Title: GLYMA_11G107200 L-ascorbate peroxidase, Glycine max [A0A0R4J4C4]

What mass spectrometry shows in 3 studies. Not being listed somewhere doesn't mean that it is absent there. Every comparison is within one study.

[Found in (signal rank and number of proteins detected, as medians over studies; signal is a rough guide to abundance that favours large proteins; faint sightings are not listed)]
- root: #680 of 5500 (1 study)
- radicle: #1800 of 3100 (1 study)
- leaf: #4200 of 7200 (1 study)